Title: Translocase of outer mitochondrial membrane 5 (Tomm5), Rattus norvegicus

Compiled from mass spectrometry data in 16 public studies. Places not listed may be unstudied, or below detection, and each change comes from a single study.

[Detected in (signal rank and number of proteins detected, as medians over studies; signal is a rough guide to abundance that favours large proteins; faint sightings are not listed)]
- glomerulus: #490 of 6200 (1 study)
- kidney tubules: #500 of 5900 (1 study)
- bone marrow mesenchymal stromal cells: #1500 of 7300 (1 study)
- hippocampus: #2000 of 8500 (2 studies, 1300 to 2800)
- heart: #1600 of 4600 (3 studies, 1300 to 2200)
- atrial cardiomyocytes: #2000 of 4400 (1 study)
- frontal cortex: #2200 of 4800 (1 study)
- left ventricle: #2500 of 5400 (1 study)
- heart left ventricle: #2000 of 3300 (2 studies, 2000 to 2100)
- right ventricle: #3400 of 5300 (1 study)
- right atrium: #3800 of 5700 (1 study)
- neurointermediate lobe of pituitary: #5000 of 7800 (1 study)

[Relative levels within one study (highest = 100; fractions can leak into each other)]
- left ventricle 100, right ventricle 38, right atrium 31, left atrium 23

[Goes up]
- angiotumoroids of primary rat breast tumor cells co-cultured with adipose-derived microvascular fragments in low-attachment culture vs spheroids of primary rat breast tumor cells grown in low-attachment culture | angiotumoroid (tumor cells plus microvascular fragments) vs tumor cell spheroid | 3-fold (n=4)
- colonic epithelial cells isolated from male Wistar Munich rats | bile acid diet (1% w/w, 10 days) vs control diet | 1.4-fold (n=5)

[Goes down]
- neonatal rat ventricular myocytes in culture | Tbx18 transduction vs GFP transduction | 1.4-fold (n=5)

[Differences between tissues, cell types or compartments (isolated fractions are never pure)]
- heart tissue of rats | left atrium vs left ventricle | 4.1-fold lower (n=3)